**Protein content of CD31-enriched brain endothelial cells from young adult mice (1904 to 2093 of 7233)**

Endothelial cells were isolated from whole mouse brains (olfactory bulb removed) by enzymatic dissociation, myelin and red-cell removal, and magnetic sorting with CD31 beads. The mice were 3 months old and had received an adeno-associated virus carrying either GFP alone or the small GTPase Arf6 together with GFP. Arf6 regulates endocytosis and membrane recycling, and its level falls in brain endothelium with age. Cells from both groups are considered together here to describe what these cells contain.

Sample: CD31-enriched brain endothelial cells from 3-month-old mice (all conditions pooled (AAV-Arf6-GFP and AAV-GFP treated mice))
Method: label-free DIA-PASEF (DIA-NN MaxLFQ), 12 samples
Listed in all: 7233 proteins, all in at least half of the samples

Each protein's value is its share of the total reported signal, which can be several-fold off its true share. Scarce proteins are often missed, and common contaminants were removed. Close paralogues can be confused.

| Rank | Gene | Accession | Name | Amount (ppm) | Detected in |
| --- | --- | --- | --- | --- | --- |
| 1904 | Ctps2 | P70303 | CTP synthase 2 | 81 | 12/12 |
| 1905 | Mybbp1a | Q7TPV4 | Myb-binding protein 1A | 81 | 12/12 |
| 1906 | Dclk1 | Q9JLM8 | Serine/threonine-protein kinase DCLK1 | 80 | 12/12 |
| 1907 | Bag6 | Q9Z1R2 | Large proline-rich protein BAG6 | 80 | 12/12 |
| 1908 | Aldh1a1 | P24549 | Aldehyde dehydrogenase 1A1 | 80 | 12/12 |
| 1909 | Gorasp2 | Q99JX3 | Golgi reassembly-stacking protein 2 | 80 | 12/12 |
| 1910 | Jam3 | Q9D8B7 | Junctional adhesion molecule C | 80 | 12/12 |
| 1911 | Fbll1 | Q80WS3 | RNA 2'-O-methyltransferase FBLL1 | 80 | 11/12 |
| 1912 | G3bp1 | P97855 | Ras GTPase-activating protein-binding protein 1 | 80 | 12/12 |
| 1913 | Cbr3 | Q8K354 | Carbonyl reductase [NADPH] 3 | 80 | 12/12 |
| 1914 | Ddx23 | D3Z0M9 | RNA helicase | 80 | 12/12 |
| 1915 | Tspan14 | Q8QZY6 | Tetraspanin-14 | 80 | 12/12 |
| 1916 | Myo6 | Q64331 | Unconventional myosin-VI | 80 | 12/12 |
| 1917 | Irgm1 | Q60766 | Immunity-related GTPase family M protein 1 | 80 | 12/12 |
| 1918 | Eif3f | Q9DCH4 | Eukaryotic translation initiation factor 3 subunit F | 80 | 12/12 |
| 1919 | Cadm3 | Q99N28 | Cell adhesion molecule 3 | 80 | 12/12 |
| 1920 | Prpsap2 | Q8R574 | Phosphoribosyl pyrophosphate synthase-associated protein 2 | 80 | 12/12 |
| 1921 | Snrpd1 | P62315 | Small nuclear ribonucleoprotein Sm D1 | 80 | 12/12 |
| 1922 | Dync2h1 | Q45VK7 | Cytoplasmic dynein 2 heavy chain 1 | 80 | 12/12 |
| 1923 | Rida | P52760 | 2-iminobutanoate/2-iminopropanoate deaminase | 80 | 12/12 |
| 1924 | Sf3a3 | Q9D554 | Splicing factor 3A subunit 3 | 79 | 12/12 |
| 1925 | Cbx8 | Q9QXV1 | Chromobox protein homolog 8 | 79 | 9/12 |
| 1926 | Bax | Q07813 | Apoptosis regulator BAX | 79 | 12/12 |
| 1927 | Ptprm | P28828 | Receptor-type tyrosine-protein phosphatase mu | 79 | 12/12 |
| 1928 | Eif4g2 | Q62448 | Eukaryotic translation initiation factor 4 gamma 2 | 79 | 12/12 |
| 1929 | S100a4 | P07091 | Protein S100-A4 | 79 | 12/12 |
| 1930 | Pitpnb | P53811 | Phosphatidylinositol transfer protein beta isoform | 79 | 12/12 |
| 1931 | Fuca1 | Q99LJ1 | Tissue alpha-L-fucosidase | 79 | 12/12 |
| 1932 | Ddx6 | P54823 | Probable ATP-dependent RNA helicase DDX6 | 79 | 12/12 |
| 1933 | Eif3j1 | Q3UGC7 | Eukaryotic translation initiation factor 3 subunit J-A | 79 | 12/12 |
| 1934 | Ddah2 | Q99LD8 | Putative hydrolase DDAH2 | 79 | 12/12 |
| 1935 | Bud31 | Q6PGH1 | Protein BUD31 homolog | 79 | 12/12 |
| 1936 | Dpysl3 | Q62188 | Dihydropyrimidinase-related protein 3 | 79 | 12/12 |
| 1937 | Mtrex | Q9CZU3 | Exosome RNA helicase MTR4 | 79 | 12/12 |
| 1938 | Tnpo1 | Q8BFY9 | Transportin-1 | 79 | 12/12 |
| 1939 | Dhrs3 | O88876 | Short-chain dehydrogenase/reductase 3 | 78 | 12/12 |
| 1940 | Ssrp1 | Q08943 | FACT complex subunit SSRP1 | 78 | 12/12 |
| 1941 | Syne1 | Q6ZWR6 | Nesprin-1 | 78 | 12/12 |
| 1942 | Gcn1 | E9PVA8 | Stalled ribosome sensor GCN1 | 78 | 12/12 |
| 1943 | Wdr54 | Q9R0D8 | WD repeat-containing protein 54 | 78 | 12/12 |
| 1944 | Nup85 | Q8R480 | Nuclear pore complex protein Nup85 | 78 | 12/12 |
| 1945 | Csde1 | Q91W50 | Cold shock domain-containing protein E1 | 78 | 12/12 |
| 1946 | Selenom | Q8VHC3 | Selenoprotein M | 78 | 12/12 |
| 1947 | Mavs | Q8VCF0 | Mitochondrial antiviral-signaling protein | 78 | 12/12 |
| 1948 | Dnajc9 | Q91WN1 | DnaJ homolog subfamily C member 9 | 78 | 12/12 |
| 1949 | Sec24b | Q80ZX0 | Sec24-related gene family, member B (S. cerevisiae) | 78 | 12/12 |
| 1950 | SWISS-PROT:Q3MHN2 | CON118 |  | 78 | 12/12 |
| 1951 | Csk | P41241 | Tyrosine-protein kinase CSK | 78 | 12/12 |
| 1952 | Ago2 | Q8CJG0 | Protein argonaute-2 | 78 | 12/12 |
| 1953 | Dnajc10 | Q9DC23 | DnaJ homolog subfamily C member 10 | 78 | 12/12 |
| 1954 | Yes1 | Q04736 | Tyrosine-protein kinase Yes | 78 | 12/12 |
| 1955 | Ckap5 | A2AGT5 | Cytoskeleton-associated protein 5 | 78 | 12/12 |
| 1956 | Opa3 | Q505D7 | Optic atrophy 3 protein homolog | 78 | 10/12 |
| 1957 | Limch1 | Q3UH68 | LIM and calponin homology domains-containing protein 1 | 78 | 12/12 |
| 1958 | Pds5b | Q4VA53 | Sister chromatid cohesion protein PDS5 homolog B | 78 | 12/12 |
| 1959 | Fam98b | Q80VD1 | Protein FAM98B | 78 | 12/12 |
| 1960 | Sco2 | Q8VCL2 | Protein SCO2 homolog, mitochondrial | 78 | 12/12 |
| 1961 | Lsm8 | Q6ZWM4 | U6 snRNA-associated Sm-like protein LSm8 | 78 | 12/12 |
| 1962 | P4ha1 | Q60715 | Prolyl 4-hydroxylase subunit alpha-1 | 78 | 12/12 |
| 1963 | Dhdh | Q9DBB8 | Trans-1,2-dihydrobenzene-1,2-diol dehydrogenase | 78 | 12/12 |
| 1964 | Kdelr1 | Q99JH8 | ER lumen protein-retaining receptor 1 | 78 | 12/12 |
| 1965 | Fmo2 | Q8K2I3 | Dimethylaniline monooxygenase [N-oxide-forming] 2 | 78 | 12/12 |
| 1966 | Dennd4c | A6H8H2 | DENN domain-containing protein 4C | 78 | 12/12 |
| 1967 | Crat | P47934 | Carnitine O-acetyltransferase | 78 | 12/12 |
| 1968 | Snap25 | P60879 | Synaptosomal-associated protein 25 | 78 | 12/12 |
| 1969 | Elovl7 | Q9D2Y9 | Very long chain fatty acid elongase 7 | 78 | 12/12 |
| 1970 | Celf1 | P28659 | CUGBP Elav-like family member 1 | 78 | 12/12 |
| 1971 | Tbl3 | Q8C4J7 | Transducin beta-like protein 3 | 78 | 10/12 |
| 1972 | Raly | Q64012 | RNA-binding protein Raly | 78 | 12/12 |
| 1973 | Slc25a20 | Q9Z2Z6 | Mitochondrial carnitine/acylcarnitine carrier protein | 78 | 12/12 |
| 1974 | Wdr7 | Q920I9 | WD repeat-containing protein 7 | 77 | 12/12 |
| 1975 | Abi1 | Q8CBW3 | Abl interactor 1 | 77 | 12/12 |
| 1976 | Copg2 | Q9QXK3 | Coatomer subunit gamma-2 | 77 | 12/12 |
| 1977 | Timm22 | Q9CQ85 | Mitochondrial import inner membrane translocase subunit Tim22 | 77 | 12/12 |
| 1978 | Faim | Q9WUD8 | Fas apoptotic inhibitory molecule 1 | 77 | 11/12 |
| 1979 | Btf3 | Q64152 | Transcription factor BTF3 | 77 | 12/12 |
| 1980 | Myh10 | Q61879 | Myosin-10 | 77 | 12/12 |
| 1981 | Bckdha | P50136 | 2-oxoisovalerate dehydrogenase subunit alpha, mitochondrial | 77 | 12/12 |
| 1982 | Creld1 | Q91XD7 | Protein disulfide isomerase Creld1 | 77 | 12/12 |
| 1983 | Dynlrb1 | P62627 | Dynein light chain roadblock-type 1 | 77 | 12/12 |
| 1984 | Lactb2 | Q99KR3 | Endoribonuclease LACTB2 | 77 | 12/12 |
| 1985 | SWISS-PROT:Q58D62 | CON68 |  | 77 | 12/12 |
| 1986 | Trmt112 | Q9DCG9 | Multifunctional methyltransferase subunit TRM112-like protein | 77 | 12/12 |
| 1987 | Sephs1 | Q8BH69 | Selenide, water dikinase 1 | 77 | 12/12 |
| 1988 | Eif3d | O70194 | Eukaryotic translation initiation factor 3 subunit D | 77 | 12/12 |
| 1989 | Eif3l | Q8QZY1 | Eukaryotic translation initiation factor 3 subunit L | 77 | 12/12 |
| 1990 | Gk | Q64516 | Glycerol kinase | 77 | 12/12 |
| 1991 | RtcA | Q9D7H3 | RNA 3'-terminal phosphate cyclase | 77 | 12/12 |
| 1992 | Arln | Q99M08 | Sarcoplasmic/endoplasmic reticulum calcium ATPase regulator ARLN | 76 | 12/12 |
| 1993 | Smc1a | Q9CU62 | Structural maintenance of chromosomes protein 1A | 76 | 12/12 |
| 1994 | Anxa4 | P97429 | Annexin A4 | 76 | 12/12 |
| 1995 | Gstt2 | Q61133 | Glutathione S-transferase theta-2 | 76 | 12/12 |
| 1996 | Npc1 | O35604 | NPC intracellular cholesterol transporter 1 | 76 | 12/12 |
| 1997 | Clasp2 | Q8BRT1 | CLIP-associating protein 2 | 76 | 12/12 |
| 1998 | Gnpda2 | Q9CRC9 | Glucosamine-6-phosphate deaminase 2 | 76 | 12/12 |
| 1999 | Hmgn2 | P09602 | Non-histone chromosomal protein HMG-17 | 76 | 11/12 |
| 2000 | Erbin | Q80TH2 | Erbin | 76 | 12/12 |
| 2001 | Sec61a1 | P61620 | Protein transport protein Sec61 subunit alpha isoform 1 | 76 | 12/12 |
| 2002 | Tgoln1 | Q62313 | Trans-Golgi network integral membrane protein 1 | 76 | 12/12 |
| 2003 | Supt5h | O55201 | Transcription elongation factor SPT5 | 76 | 12/12 |
| 2004 | Pycr2 | Q922Q4 | Pyrroline-5-carboxylate reductase 2 | 76 | 12/12 |
| 2005 | Exoc3 | Q6KAR6 | Exocyst complex component 3 | 76 | 12/12 |
| 2006 | Smpdl3a | P70158 | Cyclic GMP-AMP phosphodiesterase SMPDL3A | 76 | 12/12 |
| 2007 | Sptbn2 | Q68FG2 | Spectrin beta chain | 76 | 12/12 |
| 2008 | Plcb4 | Q91UZ1 | 1-phosphatidylinositol 4,5-bisphosphate phosphodiesterase | 76 | 12/12 |
| 2009 | Slc4a8 | Q8JZR6 | Electroneutral sodium bicarbonate exchanger 1 | 76 | 12/12 |
| 2010 | Prune2 | Q52KR3 | Protein prune homolog 2 | 76 | 9/12 |
| 2011 | Osbpl1a | Q91XL9 | Oxysterol-binding protein-related protein 1 | 76 | 12/12 |
| 2012 | Poglut1 | Q8BYB9 | Protein O-glucosyltransferase 1 | 76 | 12/12 |
| 2013 | Sae1 | Q9R1T2 | SUMO-activating enzyme subunit 1 | 76 | 12/12 |
| 2014 | Vrk1 | Q80X41 | Serine/threonine-protein kinase VRK1 | 76 | 12/12 |
| 2015 | Lims2 | Q91XD2 | LIM and senescent cell antigen-like-containing domain protein 2 | 76 | 12/12 |
| 2016 | Alpl | P09242 | Alkaline phosphatase, tissue-nonspecific isozyme | 76 | 12/12 |
| 2017 | Cend1 | Q9JKC6 | Cell cycle exit and neuronal differentiation protein 1 | 76 | 12/12 |
| 2018 | Emc2 | Q9CRD2 | ER membrane protein complex subunit 2 | 76 | 12/12 |
| 2019 | Fads2 | Q9Z0R9 | Acyl-CoA 6-desaturase | 75 | 12/12 |
| 2020 | Sf3b2 | Q3UJB0 | Splicing factor 3B subunit 2 | 75 | 12/12 |
| 2021 | Pir | Q9D711 | Pirin | 75 | 12/12 |
| 2022 | Ngp | O08692 | Neutrophilic granule protein | 75 | 12/12 |
| 2023 | Bles03 | Q8VD62 | UPF0696 protein C11orf68 homolog | 75 | 12/12 |
| 2024 | Gnpda1 | O88958 | Glucosamine-6-phosphate deaminase 1 | 75 | 12/12 |
| 2025 | Snta1 | Q61234 | Alpha-1-syntrophin | 75 | 12/12 |
| 2026 | Top1 | Q04750 | DNA topoisomerase 1 | 75 | 12/12 |
| 2027 | Srsf9 | Q9D0B0 | Serine/arginine-rich splicing factor 9 | 75 | 12/12 |
| 2028 | Erc1 | Q99MI1 | ELKS/Rab6-interacting/CAST family member 1 | 75 | 12/12 |
| 2029 | Cpsf1 | Q9EPU4 | Cleavage and polyadenylation specificity factor subunit 1 | 75 | 12/12 |
| 2030 | Tars1 | Q9D0R2 | Threonine--tRNA ligase 1, cytoplasmic | 75 | 12/12 |
| 2031 | SWISS-PROT:Q28085 | CON114 |  | 75 | 12/12 |
| 2032 | Nefl | P08551 | Neurofilament light polypeptide | 75 | 12/12 |
| 2033 | Pip4k2b | Q80XI4 | Phosphatidylinositol 5-phosphate 4-kinase type-2 beta | 75 | 12/12 |
| 2034 | Fscn1 | Q61553 | Fascin | 75 | 12/12 |
| 2035 | Aars1 | Q8BGQ7 | Alanine--tRNA ligase, cytoplasmic | 75 | 12/12 |
| 2036 | Pcbd2 | Q9CZL5 | Pterin-4-alpha-carbinolamine dehydratase 2 | 75 | 12/12 |
| 2037 | Gpr107 | Q8BUV8 | Protein GPR107 | 75 | 12/12 |
| 2038 | Ctdnep1 | Q3TP92 | CTD nuclear envelope phosphatase 1 | 75 | 11/12 |
| 2039 | Eif5b | Q05D44 | Eukaryotic translation initiation factor 5B | 75 | 12/12 |
| 2040 | Isca2 | Q9DCB8 | Iron-sulfur cluster assembly 2 homolog, mitochondrial | 75 | 12/12 |
| 2041 | Gclc | P97494 | Glutamate--cysteine ligase catalytic subunit | 75 | 12/12 |
| 2042 | Isoc1 | Q91V64 | Isochorismatase domain-containing protein 1 | 75 | 12/12 |
| 2043 | Cpsf6 | Q6NVF9 | Cleavage and polyadenylation specificity factor subunit 6 | 75 | 12/12 |
| 2044 | Prpsap1 | Q9D0M1 | Phosphoribosyl pyrophosphate synthase-associated protein 1 | 75 | 12/12 |
| 2045 | Sart3 | Q9JLI8 | Spliceosome associated factor 3, U4/U6 recycling protein | 75 | 12/12 |
| 2046 | Cst3 | P21460 | Cystatin-C | 74 | 12/12 |
| 2047 | Psmc1 | P62192 | 26S proteasome regulatory subunit 4 | 74 | 12/12 |
| 2048 | Sgta | Q8BJU0 | Small glutamine-rich tetratricopeptide repeat-containing protein alpha | 74 | 12/12 |
| 2049 | Arpc1a | Q9R0Q6 | Actin-related protein 2/3 complex subunit 1A | 74 | 12/12 |
| 2050 | Snap23 | O09044 | Synaptosomal-associated protein 23 | 74 | 12/12 |
| 2051 | Gfm1 | Q8K0D5 | Elongation factor G, mitochondrial | 74 | 12/12 |
| 2052 | Ublcp1 | Q8BGR9 | Ubiquitin-like domain-containing CTD phosphatase 1 | 74 | 12/12 |
| 2053 | Dock6 | Q8VDR9 | Dedicator of cytokinesis protein 6 | 74 | 12/12 |
| 2054 | Psmd5 | Q8BJY1 | 26S proteasome non-ATPase regulatory subunit 5 | 74 | 12/12 |
| 2055 | Gabpa | Q00422 | GA-binding protein alpha chain | 74 | 12/12 |
| 2056 | Camlg | P49070 | Guided entry of tail-anchored proteins factor CAMLG | 74 | 12/12 |
| 2057 | Pex14 | Q9R0A0 | Peroxisomal membrane protein PEX14 | 74 | 12/12 |
| 2058 | Plxnb2 | B2RXS4 | Plexin-B2 | 74 | 12/12 |
| 2059 | Ilvbl | Q8BU33 | 2-hydroxyacyl-CoA lyase 2 | 74 | 12/12 |
| 2060 | Tomm34 | Q9CYG7 | Mitochondrial import receptor subunit TOM34 | 74 | 12/12 |
| 2061 | Ist1 | Q9CX00 | IST1 homolog | 74 | 12/12 |
| 2062 | Srp14 | P16254 | Signal recognition particle 14 kDa protein | 73 | 12/12 |
| 2063 | Slc44a2 | Q8BY89 | Choline transporter-like protein 2 | 73 | 12/12 |
| 2064 | Mospd2 | Q9CWP6 | Motile sperm domain-containing protein 2 | 73 | 12/12 |
| 2065 | Txndc9 | Q9CQ79 | Thioredoxin domain-containing protein 9 | 73 | 12/12 |
| 2066 | Fnta | Q61239 | Protein farnesyltransferase/geranylgeranyltransferase type-1 subunit alpha | 73 | 12/12 |
| 2067 | Etf1 | Q8BWY3 | Eukaryotic peptide chain release factor subunit 1 | 73 | 12/12 |
| 2068 | Myadm | O35682 | Myeloid-associated differentiation marker | 73 | 12/12 |
| 2069 | Arfip1 | G5E8V9 | Arfaptin-1 | 73 | 12/12 |
| 2070 | Hcfc1 | Q61191 | Host cell factor 1 | 73 | 12/12 |
| 2071 | Rpl35a | O55142 | Large ribosomal subunit protein eL33 | 73 | 12/12 |
| 2072 | Alg5 | Q9DB25 | Dolichyl-phosphate beta-glucosyltransferase | 73 | 12/12 |
| 2073 | Eps15l1 | Q60902 | Epidermal growth factor receptor substrate 15-like 1 | 73 | 12/12 |
| 2074 | Pef1 | Q8BFY6 | Peflin | 73 | 12/12 |
| 2075 | Ppm1g | Q61074 | Protein phosphatase 1G | 73 | 12/12 |
| 2076 | Wdr6 | Q99ME2 | tRNA (34-2'-O)-methyltransferase regulator WDR6 | 73 | 12/12 |
| 2077 | Enoph1 | Q8BGB7 | Enolase-phosphatase E1 | 73 | 12/12 |
| 2078 | Rpl29 | P47915 | Large ribosomal subunit protein eL29 | 73 | 12/12 |
| 2079 | Plin3 | Q9DBG5 | Perilipin-3 | 73 | 12/12 |
| 2080 | Smap2 | Q7TN29 | Stromal membrane-associated protein 2 | 73 | 12/12 |
| 2081 | Rap2b/Rap2a/Rap2c | P61226 | Ras-related protein Rap-2b | 73 | 12/12 |
| 2082 | Mta2 | Q9R190 | Metastasis-associated protein MTA2 | 73 | 12/12 |
| 2083 | Igf2 | P09535 | Insulin-like growth factor 2 | 73 | 12/12 |
| 2084 | Cirbp | P60824 | Cold-inducible RNA-binding protein | 73 | 12/12 |
| 2085 | Sec61g | P60060 | Protein transport protein Sec61 subunit gamma | 73 | 12/12 |
| 2086 | Mpp2 | Q9WV34 | MAGUK p55 subfamily member 2 | 73 | 12/12 |
| 2087 | Eea1 | Q8BL66 | Early endosome antigen 1 | 73 | 12/12 |
| 2088 | Purb | O35295 | Transcriptional regulator protein Pur-beta | 73 | 12/12 |
| 2089 | Ubqln1 | Q8R317 | Ubiquilin-1 | 73 | 12/12 |
| 2090 | Golt1b | Q9CR60 | Vesicle transport protein GOT1B | 73 | 12/12 |
| 2091 | Myl3 | P09542 | Myosin light chain 3 | 72 | 12/12 |
| 2092 | Nisch | Q80TM9 | Nischarin | 72 | 12/12 |
| 2093 | Mapk9 | Q9WTU6 | Mitogen-activated protein kinase 9 | 72 | 12/12 |